Title: Protein jagunal homolog 1 (JAGN1) in Gallus gallus

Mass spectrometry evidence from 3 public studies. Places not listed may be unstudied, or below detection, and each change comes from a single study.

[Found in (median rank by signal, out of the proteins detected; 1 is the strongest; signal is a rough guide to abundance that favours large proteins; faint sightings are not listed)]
- liver	#2500 of 5300 (1 study)
- DT40 cells	#2400 of 4100 (1 study)
- brain	#3100 of 6300 (1 study)